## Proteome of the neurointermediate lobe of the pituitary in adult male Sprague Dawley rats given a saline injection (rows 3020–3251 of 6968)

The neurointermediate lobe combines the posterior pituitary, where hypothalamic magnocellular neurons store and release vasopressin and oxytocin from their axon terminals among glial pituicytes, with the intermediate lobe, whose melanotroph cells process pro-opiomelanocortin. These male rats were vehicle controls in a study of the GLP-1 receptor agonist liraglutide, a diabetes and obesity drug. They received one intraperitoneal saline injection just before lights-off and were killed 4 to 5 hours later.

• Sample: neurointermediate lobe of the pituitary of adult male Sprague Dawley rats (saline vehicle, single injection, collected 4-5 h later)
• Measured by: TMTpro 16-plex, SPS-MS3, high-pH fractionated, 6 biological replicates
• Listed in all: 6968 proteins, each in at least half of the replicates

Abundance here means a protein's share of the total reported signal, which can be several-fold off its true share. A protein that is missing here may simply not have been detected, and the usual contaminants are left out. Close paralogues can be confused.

{"gene": "Emd", "description": "Emd protein", "abundance (ppm)": 79}
{"gene": "Fmr1", "description": "Synaptic functional regulator FMR1", "abundance (ppm)": 79}
{"gene": "Ccdc186", "description": "Coiled-coil domain containing 186", "abundance (ppm)": 79}
{"gene": "Vtn", "description": "Aa1018", "abundance (ppm)": 79}
{"gene": "Lrrc1", "description": "Leucine-rich repeat-containing 1", "abundance (ppm)": 79}
{"gene": "Jpt1", "description": "Jupiter microtubule associated homolog 1", "abundance (ppm)": 79}
{"gene": "Wtap", "description": "Pre-mRNA-splicing regulator WTAP", "abundance (ppm)": 79}
{"gene": "Nup107", "description": "Nuclear pore complex protein Nup107", "abundance (ppm)": 79}
{"gene": "Lgals3", "description": "Galectin", "abundance (ppm)": 79}
{"gene": "Gnb4", "description": "Guanine nucleotide-binding protein subunit beta-4", "abundance (ppm)": 78}
{"gene": "Acadm", "description": "Medium-chain specific acyl-CoA dehydrogenase, mitochondrial", "abundance (ppm)": 78}
{"gene": "Ndufaf7", "description": "Protein arginine methyltransferase NDUFAF7, mitochondrial", "abundance (ppm)": 78}
{"gene": "Ppp1r2", "description": "Protein phosphatase inhibitor 2", "abundance (ppm)": 78}
{"gene": "Pttg1ip", "description": "Pituitary tumor-transforming gene 1 protein-interacting protein", "abundance (ppm)": 78}
{"gene": "Ppp2r5c", "description": "Protein phosphatase 2, regulatory subunit B', gamma", "abundance (ppm)": 78}
{"gene": "Plekho2", "description": "Pleckstrin homology domain-containing O2", "abundance (ppm)": 78}
{"gene": "Hacl1", "description": "2-hydroxyacyl-CoA lyase 1", "abundance (ppm)": 78}
{"gene": "Plekha1", "description": "Pleckstrin homology domain-containing A1", "abundance (ppm)": 78}
{"gene": "Ocln", "description": "Occludin", "abundance (ppm)": 78}
{"gene": "Fth1", "description": "Ferritin", "abundance (ppm)": 78}
{"gene": "Prrc2b", "description": "Proline-rich coiled-coil 2B", "abundance (ppm)": 78}
{"gene": "Slc25a22", "description": "Mitochondrial glutamate carrier 1", "abundance (ppm)": 78}
{"gene": "Stxbp5l", "description": "Syntaxin-binding protein 5L", "abundance (ppm)": 78}
{"gene": "Dnttip2", "description": "Deoxynucleotidyltransferase, terminal,-interacting protein 2", "abundance (ppm)": 78}
{"gene": "Snrpd3", "description": "Small nuclear ribonucleoprotein Sm D3", "abundance (ppm)": 78}
{"gene": "Hccs", "description": "Holocytochrome c-type synthase", "abundance (ppm)": 78}
{"gene": "Slc7a14", "description": "Solute carrier family 7, member 14", "abundance (ppm)": 78}
{"gene": "Iqsec1", "description": "IQ motif and SEC7 domain-containing protein 1", "abundance (ppm)": 78}
{"gene": "Arhgef11", "description": "Rho guanine nucleotide exchange factor 11", "abundance (ppm)": 78}
{"gene": "Col6a5", "description": "Collagen type VI alpha 5 chain", "abundance (ppm)": 78}
{"gene": "Twf2", "description": "Twinfilin actin-binding protein 2", "abundance (ppm)": 78}
{"gene": "Fgf12", "description": "Fibroblast growth factor 12", "abundance (ppm)": 78}
{"gene": "Pcyox1l", "description": "Prenylcysteine oxidase 1-like", "abundance (ppm)": 78}
{"gene": "Rap1gap2", "description": "RAP1 GTPase-activating protein 2", "abundance (ppm)": 78}
{"gene": "Sat2", "description": "Spermidine/spermine N1-acetyltransferase family member 2", "abundance (ppm)": 78}
{"gene": "Miga2", "description": "Mitoguardin 2", "abundance (ppm)": 77}
{"gene": "Ndufb9", "description": "NADH dehydrogenase [ubiquinone] 1 beta subcomplex subunit 9", "abundance (ppm)": 77}
{"gene": "Aftph", "description": "Aftiphilin", "abundance (ppm)": 77}
{"gene": "Aamp", "description": "Angio-associated, migratory cell protein", "abundance (ppm)": 77}
{"gene": "Srp14", "description": "Signal recognition particle 14", "abundance (ppm)": 77}
{"gene": "Nelfb", "description": "Negative elongation factor complex member B", "abundance (ppm)": 77}
{"gene": "Cstf3", "description": "Cleavage stimulation factor subunit 3", "abundance (ppm)": 77}
{"gene": "Poldip2", "description": "DNA polymerase delta-interacting protein 2", "abundance (ppm)": 77}
{"gene": "Slc35b2", "description": "Solute carrier family 35 member B2", "abundance (ppm)": 77}
{"gene": "Slc39a7", "description": "Zinc transporter SLC39A7", "abundance (ppm)": 77}
{"gene": "Nop16", "description": "Nucleolar protein 16", "abundance (ppm)": 77}
{"gene": "Mycbp", "description": "Myc-binding protein", "abundance (ppm)": 77}
{"gene": "Rbm15", "description": "RCG28930, isoform CRA_b", "abundance (ppm)": 77}
{"gene": "Sh3bgr", "description": "SH3 domain-binding glutamate-rich protein", "abundance (ppm)": 77}
{"gene": "Mrpl16", "description": "Large ribosomal subunit protein uL16m", "abundance (ppm)": 77}
{"gene": "Trir", "description": "Telomerase RNA component interacting RNase", "abundance (ppm)": 77}
{"gene": "Cdk11b", "description": "Cyclin-dependent kinase 11B", "abundance (ppm)": 76}
{"gene": "Kif5a", "description": "Kinesin heavy chain isoform 5A", "abundance (ppm)": 76}
{"gene": "Hspa14", "description": "Heat shock 70 kDa protein 14", "abundance (ppm)": 76}
{"gene": "Slc12a9", "description": "Solute carrier family 12 member 9", "abundance (ppm)": 76}
{"gene": "Xrcc4", "description": "X-ray repair cross-complementing 4", "abundance (ppm)": 76}
{"gene": "Eif4e", "description": "Eukaryotic translation initiation factor 4E", "abundance (ppm)": 76}
{"gene": "Atat1", "description": "Alpha-tubulin N-acetyltransferase 1", "abundance (ppm)": 76}
{"gene": "Rbm26", "description": "RNA-binding motif protein 26", "abundance (ppm)": 76}
{"gene": "Vps16", "description": "Vacuolar protein sorting-associated protein 16 homolog", "abundance (ppm)": 76}
{"gene": "Thsd7b", "description": "Thrombospondin type 1 domain-containing 7B", "abundance (ppm)": 76}
{"gene": "Dnal1", "description": "Dynein axonemal light chain 1", "abundance (ppm)": 76}
{"gene": "Grk6", "description": "G protein-coupled receptor kinase", "abundance (ppm)": 76}
{"gene": "Nudt3", "description": "Diphosphoinositol polyphosphate phosphohydrolase 1", "abundance (ppm)": 76}
{"gene": "Hexd", "description": "Beta-N-acetylhexosaminidase", "abundance (ppm)": 76}
{"gene": "Oxsm", "description": "3-oxoacyl-[acyl-carrier-protein] synthase, mitochondrial", "abundance (ppm)": 76}
{"gene": "Rab39a", "description": "RAB39, member RAS oncogene family (Predicted)", "abundance (ppm)": 76}
{"gene": "Hk2", "description": "Hexokinase-2", "abundance (ppm)": 76}
{"gene": "Pld3", "description": "5'-3' exonuclease PLD3", "abundance (ppm)": 76}
{"gene": "Qsox2", "description": "Sulfhydryl oxidase", "abundance (ppm)": 76}
{"gene": "Bles03", "description": "UPF0696 protein C11orf68 homolog", "abundance (ppm)": 76}
{"gene": "Vps26c", "description": "Down syndrome critical region gene 3 (Predicted), isoform CRA_c", "abundance (ppm)": 76}
{"gene": "Sf3b5", "description": "Splicing factor 3B subunit 5", "abundance (ppm)": 76}
{"gene": "Abcb8", "description": "Mitochondrial potassium channel ATP-binding subunit", "abundance (ppm)": 76}
{"gene": "Th", "description": "Tyrosine 3-monooxygenase", "abundance (ppm)": 76}
{"gene": "Eri3", "description": "ERI1 exoribonuclease family member 3", "abundance (ppm)": 76}
{"gene": "LOC100912427", "description": "Nuclease-sensitive element-binding protein 1-like", "abundance (ppm)": 76}
{"gene": "Dip2a", "description": "Disco-interacting protein 2 homolog A", "abundance (ppm)": 76}
{"gene": "Fbxo7", "description": "F-box only protein 7", "abundance (ppm)": 76}
{"gene": "Enoph1", "description": "Enolase-phosphatase E1", "abundance (ppm)": 76}
{"gene": "Cpne6", "description": "Copine 6", "abundance (ppm)": 76}
{"gene": "Slc4a10", "description": "Sodium-driven chloride bicarbonate exchanger", "abundance (ppm)": 76}
{"gene": "Actl6a", "description": "Actin-like 6A", "abundance (ppm)": 76}
{"gene": "Akr1e2", "description": "1,5-anhydro-D-fructose reductase", "abundance (ppm)": 75}
{"gene": "Abcb6", "description": "ATP-binding cassette sub-family B member 6", "abundance (ppm)": 75}
{"gene": "Mecr", "description": "Enoyl-[acyl-carrier-protein] reductase, mitochondrial", "abundance (ppm)": 75}
{"gene": "Jakmip2", "description": "Janus kinase and microtubule-interacting protein 2", "abundance (ppm)": 75}
{"gene": "Clptm1l", "description": "CLPTM1-like", "abundance (ppm)": 75}
{"gene": "Ctnnd2", "description": "Catenin delta-2", "abundance (ppm)": 75}
{"gene": "Hist1h1d", "description": "H1.3 linker histone, cluster member", "abundance (ppm)": 75}
{"gene": "Tuba1c", "description": "Tubulin alpha-1C chain", "abundance (ppm)": 75}
{"gene": "Rbbp5", "description": "RB-binding protein 5, histone lysine methyltransferase complex subunit", "abundance (ppm)": 75}
{"gene": "Agfg1", "description": "Arf-GAP domain and FG repeat-containing protein 1", "abundance (ppm)": 75}
{"gene": "Nlgn2", "description": "Neuroligin-2", "abundance (ppm)": 75}
{"gene": "Nelfcd", "description": "Negative elongation factor complex member C/D", "abundance (ppm)": 75}
{"gene": "Gnpda2", "description": "Glucosamine-6-phosphate isomerase", "abundance (ppm)": 75}
{"gene": "Hepacam", "description": "Hepatic and glial cell adhesion molecule", "abundance (ppm)": 75}
{"gene": "Slc4a1ap", "description": "Solute carrier family 4 member 1 adaptor protein", "abundance (ppm)": 75}
{"gene": "Grsf1", "description": "G-rich RNA sequence-binding factor 1", "abundance (ppm)": 75}
{"gene": "Prkar2b", "description": "cAMP-dependent protein kinase type II-beta regulatory subunit", "abundance (ppm)": 75}
{"gene": "Arpin", "description": "Arpin", "abundance (ppm)": 75}
{"gene": "Arap1", "description": "ArfGAP with RhoGAP domain, ankyrin repeat and PH domain 1", "abundance (ppm)": 75}
{"gene": "Nf2", "description": "Merlin", "abundance (ppm)": 75}
{"gene": "Rbm42", "description": "RNA-binding protein 42", "abundance (ppm)": 75}
{"gene": "Usp10", "description": "Ubiquitin carboxyl-terminal hydrolase 10", "abundance (ppm)": 75}
{"gene": "Oxa1l", "description": "OXA1L, mitochondrial inner membrane protein", "abundance (ppm)": 75}
{"gene": "Sult2b1", "description": "Sulfotransferase 2B1", "abundance (ppm)": 75}
{"gene": "Ap1m2", "description": "Adaptor-related protein complex 1 subunit mu 2", "abundance (ppm)": 75}
{"gene": "C1r", "description": "Complement subcomponent C1r", "abundance (ppm)": 74}
{"gene": "Plcxd3", "description": "Phosphatidylinositol-specific phospholipase C, X domain-containing 3", "abundance (ppm)": 74}
{"gene": "Arhgap21", "description": "Rho GTPase-activating protein 21", "abundance (ppm)": 74}
{"gene": "Apc", "description": "Adenomatous polyposis coli protein", "abundance (ppm)": 74}
{"gene": "Arpc1b", "description": "Actin-related protein 2/3 complex subunit 1B", "abundance (ppm)": 74}
{"gene": "Dynll1", "description": "Dynein light chain 1, cytoplasmic", "abundance (ppm)": 74}
{"gene": "Rps20", "description": "Small ribosomal subunit protein uS10", "abundance (ppm)": 74}
{"gene": "Adpgk", "description": "ADP-dependent glucokinase", "abundance (ppm)": 74}
{"gene": "Srpk1", "description": "SFRS protein kinase 1", "abundance (ppm)": 74}
{"gene": "Slc4a3", "description": "Anion exchange protein 3", "abundance (ppm)": 74}
{"gene": "Ndufa7", "description": "NADH dehydrogenase [ubiquinone] 1 alpha subcomplex subunit 7", "abundance (ppm)": 74}
{"gene": "Gmpr", "description": "GMP reductase", "abundance (ppm)": 74}
{"gene": "Tp53i11", "description": "Tumor protein p53-inducible protein 11", "abundance (ppm)": 74}
{"gene": "Dipk2a", "description": "Divergent protein kinase domain 2A", "abundance (ppm)": 74}
{"gene": "Vps37c", "description": "VPS37C subunit of ESCRT-I", "abundance (ppm)": 74}
{"gene": "Scrn2", "description": "Secernin-2", "abundance (ppm)": 74}
{"gene": "Mrpl37", "description": "Large ribosomal subunit protein mL37", "abundance (ppm)": 74}
{"gene": "Exoc6", "description": "Exocyst complex component", "abundance (ppm)": 73}
{"gene": "Vps8", "description": "VPS8 subunit of CORVET complex", "abundance (ppm)": 73}
{"gene": "Pofut2", "description": "GDP-fucose protein O-fucosyltransferase 2", "abundance (ppm)": 73}
{"gene": "Mvd", "description": "Diphosphomevalonate decarboxylase", "abundance (ppm)": 73}
{"gene": "Epm2aip1", "description": "EPM2A-interacting protein 1", "abundance (ppm)": 73}
{"gene": "Ppic", "description": "Peptidylprolyl isomerase C", "abundance (ppm)": 73}
{"gene": "Ptn", "description": "Pleiotrophin", "abundance (ppm)": 73}
{"gene": "Pcyt1a", "description": "Choline-phosphate cytidylyltransferase A", "abundance (ppm)": 73}
{"gene": "Slc25a10", "description": "Solute carrier family 25 member 10", "abundance (ppm)": 73}
{"gene": "Phyhd1", "description": "Phytanoyl-CoA dioxygenase domain-containing protein 1", "abundance (ppm)": 73}
{"gene": "Fam193a", "description": "Family with sequence similarity 193, member A", "abundance (ppm)": 73}
{"gene": "Gng12", "description": "G protein subunit gamma 12", "abundance (ppm)": 73}
{"gene": "Vps52", "description": "Vacuolar protein sorting-associated protein 52 homolog", "abundance (ppm)": 73}
{"gene": "Magi2", "description": "Membrane associated guanylate kinase, WW and PDZ domain containing 2, isoform CRA_b", "abundance (ppm)": 73}
{"gene": "Rbp4", "description": "Retinol-binding protein 4", "abundance (ppm)": 73}
{"gene": "Ndel1", "description": "Nuclear distribution protein nudE-like 1", "abundance (ppm)": 73}
{"gene": "Dock11", "description": "Dedicator of cytokinesis 11", "abundance (ppm)": 73}
{"gene": "Grk2", "description": "Beta-adrenergic receptor kinase 1", "abundance (ppm)": 73}
{"gene": "Cryl1", "description": "Lambda-crystallin homolog", "abundance (ppm)": 73}
{"gene": "N4bp1", "description": "Nedd4-binding protein 1", "abundance (ppm)": 73}
{"gene": "Trip4", "description": "Thyroid hormone receptor interactor 4", "abundance (ppm)": 73}
{"gene": "Dpf2", "description": "Double PHD fingers 2", "abundance (ppm)": 73}
{"gene": "Nav1", "description": "Neuron navigator 1", "abundance (ppm)": 73}
{"gene": "Ncor2", "description": "Nuclear receptor co-repressor 2", "abundance (ppm)": 73}
{"gene": "Cgref1", "description": "Cell growth regulator with EF hand domain protein 1", "abundance (ppm)": 73}
{"gene": "Nat10", "description": "RNA cytidine acetyltransferase", "abundance (ppm)": 73}
{"gene": "Nhlrc3", "description": "NHL repeat-containing 3", "abundance (ppm)": 73}
{"gene": "Gtpbp1", "description": "GTP-binding protein 1", "abundance (ppm)": 72}
{"gene": "Pcdha13", "description": "Protocadherin alpha 13", "abundance (ppm)": 72}
{"gene": "Apbb1", "description": "Amyloid beta precursor protein-binding family B member 1", "abundance (ppm)": 72}
{"gene": "LOC100360057", "description": "60S ribosomal protein L22", "abundance (ppm)": 72}
{"gene": "Phka1", "description": "Phosphorylase b kinase regulatory subunit alpha, skeletal muscle isoform", "abundance (ppm)": 72}
{"gene": "Wars2", "description": "Tryptophan--tRNA ligase", "abundance (ppm)": 72}
{"gene": "Col4a2", "description": "Collagen type IV alpha 2 chain", "abundance (ppm)": 72}
{"gene": "Ero1b", "description": "Endoplasmic reticulum oxidoreductase 1 beta", "abundance (ppm)": 72}
{"gene": "Samd9", "description": "Sterile alpha motif domain-containing 9", "abundance (ppm)": 72}
{"gene": "Vwa1", "description": "von Willebrand factor A domain-containing protein 1", "abundance (ppm)": 72}
{"gene": "Slc30a1", "description": "Proton-coupled zinc antiporter SLC30A1", "abundance (ppm)": 72}
{"gene": "Nfic", "description": "Nuclear factor I/C", "abundance (ppm)": 72}
{"gene": "Celf3", "description": "CUGBP, Elav-like family member 3", "abundance (ppm)": 72}
{"gene": "Arl8b", "description": "ADP-ribosylation factor-like protein 8B", "abundance (ppm)": 72}
{"gene": "Katnb1", "description": "Katanin p80 WD40 repeat-containing subunit B1", "abundance (ppm)": 72}
{"gene": "Faim2", "description": "Protein lifeguard 2", "abundance (ppm)": 72}
{"gene": "Gnb2", "description": "Guanine nucleotide-binding protein G(I)/G(S)/G(T) subunit beta-2", "abundance (ppm)": 72}
{"gene": "Kidins220", "description": "Kinase D-interacting substrate of 220 kDa", "abundance (ppm)": 72}
{"gene": "Hm13", "description": "Histocompatibility minor 13", "abundance (ppm)": 72}
{"gene": "Tacc2", "description": "Transforming, acidic coiled-coil-containing protein 2", "abundance (ppm)": 72}
{"gene": "Dhfr", "description": "Dihydrofolate reductase", "abundance (ppm)": 72}
{"gene": "Mapk3", "description": "Mitogen-activated protein kinase 3", "abundance (ppm)": 72}
{"gene": "Rpl7-ps3", "description": "Ab2-073", "abundance (ppm)": 72}
{"gene": "Dnah9", "description": "Dynein, axonemal, heavy chain 9", "abundance (ppm)": 72}
{"gene": "Srgap2", "description": "SLIT-ROBO Rho GTPase-activating protein 2", "abundance (ppm)": 72}
{"gene": "Mocs3", "description": "Adenylyltransferase and sulfurtransferase MOCS3", "abundance (ppm)": 71}
{"gene": "Myl12a", "description": "Myosin light chain 12A", "abundance (ppm)": 71}
{"gene": "Papola", "description": "Poly(A) polymerase", "abundance (ppm)": 71}
{"gene": "Ap1s1", "description": "AP complex subunit sigma", "abundance (ppm)": 71}
{"gene": "Naxd", "description": "ATP-dependent (S)-NAD(P)H-hydrate dehydratase", "abundance (ppm)": 71}
{"gene": "Tmem63c", "description": "Osmosensitive cation channel TMEM63C", "abundance (ppm)": 71}
{"gene": "Sv2b", "description": "Synaptic vesicle glycoprotein 2B", "abundance (ppm)": 71}
{"gene": "Txlng", "description": "Taxilin gamma", "abundance (ppm)": 71}
{"gene": "Mapkapk2", "description": "Non-specific serine/threonine protein kinase", "abundance (ppm)": 71}
{"gene": "Pon2", "description": "Serum paraoxonase/arylesterase 2", "abundance (ppm)": 71}
{"gene": "Mcts1", "description": "Malignant T-cell-amplified sequence", "abundance (ppm)": 71}
{"gene": "Pin4", "description": "Uncharacterized protein", "abundance (ppm)": 71}
{"gene": "Lzic", "description": "Protein LZIC", "abundance (ppm)": 71}
{"gene": "Supv3l1", "description": "ATP-dependent RNA helicase SUPV3L1, mitochondrial", "abundance (ppm)": 71}
{"gene": "Naa50", "description": "N(alpha)-acetyltransferase 50, NatE catalytic subunit", "abundance (ppm)": 71}
{"gene": "Lsm14b", "description": "LSM family member 14B", "abundance (ppm)": 71}
{"gene": "Ak5", "description": "Nucleoside-diphosphate kinase", "abundance (ppm)": 71}
{"gene": "Bin2", "description": "Bridging integrator 2", "abundance (ppm)": 71}
{"gene": "Cfp", "description": "Complement factor properdin", "abundance (ppm)": 71}
{"gene": "Ctbs", "description": "Di-N-acetylchitobiase", "abundance (ppm)": 71}
{"gene": "Tmem132a", "description": "Transmembrane protein 132A", "abundance (ppm)": 71}
{"gene": "Fry", "description": "FRY microtubule-binding protein", "abundance (ppm)": 71}
{"gene": "LOC684270", "description": "Similar to isochorismatase domain-containing 2", "abundance (ppm)": 71}
{"gene": "Slc25a25", "description": "Calcium-binding mitochondrial carrier protein SCaMC-2", "abundance (ppm)": 71}
{"gene": "Chmp1a", "description": "Charged multivesicular body protein 1a", "abundance (ppm)": 71}
{"gene": "Atp2b3", "description": "Calcium-transporting ATPase", "abundance (ppm)": 71}
{"gene": "Abhd14b", "description": "Putative protein-lysine deacylase ABHD14B", "abundance (ppm)": 70}
{"gene": "Pick1", "description": "PRKCA-binding protein", "abundance (ppm)": 70}
{"gene": "Nptx2", "description": "Neuronal pentraxin-2", "abundance (ppm)": 70}
{"gene": "Srsf11", "description": "Serine and arginine-rich-splicing factor 11", "abundance (ppm)": 70}
{"gene": "Atp2c1", "description": "Calcium-transporting ATPase type 2C member 1", "abundance (ppm)": 70}
{"gene": "Pfdn4", "description": "Prefoldin subunit 4", "abundance (ppm)": 70}
{"gene": "Ccdc50", "description": "Coiled-coil domain-containing protein 50", "abundance (ppm)": 70}
{"gene": "Fam107b", "description": "Protein FAM107B", "abundance (ppm)": 70}
{"gene": "Tmem67", "description": "Meckelin", "abundance (ppm)": 70}
{"gene": "Tmx4", "description": "Thioredoxin-related transmembrane protein 4", "abundance (ppm)": 70}
{"gene": "Pi4k2a", "description": "Phosphatidylinositol 4-kinase type 2-alpha", "abundance (ppm)": 70}
{"gene": "Rmc1", "description": "Regulator of MON1-CCZ1", "abundance (ppm)": 70}
{"gene": "Cd93", "description": "Complement component C1q receptor", "abundance (ppm)": 70}
{"gene": "Tbcel", "description": "Tubulin-specific chaperone cofactor E-like protein", "abundance (ppm)": 70}
{"gene": "Podxl", "description": "Podocalyxin", "abundance (ppm)": 70}
{"gene": "Psmb8", "description": "Proteasome subunit beta type-8", "abundance (ppm)": 70}
{"gene": "Gria2", "description": "Glutamate receptor", "abundance (ppm)": 70}
{"gene": "Rab6b", "description": "RAB6B, member RAS oncogene family", "abundance (ppm)": 70}
{"gene": "Tbk1", "description": "Similar to TANK-binding kinase 1", "abundance (ppm)": 70}
{"gene": "Tfip11", "description": "Tuftelin-interacting protein 11", "abundance (ppm)": 69}
{"gene": "Emc10", "description": "ER membrane protein complex subunit 10", "abundance (ppm)": 69}
{"gene": "Atg4b", "description": "Cysteine protease ATG4B", "abundance (ppm)": 69}
{"gene": "Sema4b", "description": "RCG24677, isoform CRA_a", "abundance (ppm)": 69}
{"gene": "Syt4", "description": "Synaptotagmin-4", "abundance (ppm)": 69}
{"gene": "C4bpa", "description": "C4b-binding protein alpha chain", "abundance (ppm)": 69}
{"gene": "Kpna2", "description": "Karyopherin subunit alpha 2", "abundance (ppm)": 69}
{"gene": "Hip1", "description": "Huntingtin-interacting protein 1", "abundance (ppm)": 69}
{"gene": "Anp32e", "description": "Acidic leucine-rich nuclear phosphoprotein 32 family member E", "abundance (ppm)": 69}
{"gene": "Ppp2r5a", "description": "Serine/threonine-protein phosphatase 2A 56 kDa regulatory subunit", "abundance (ppm)": 69}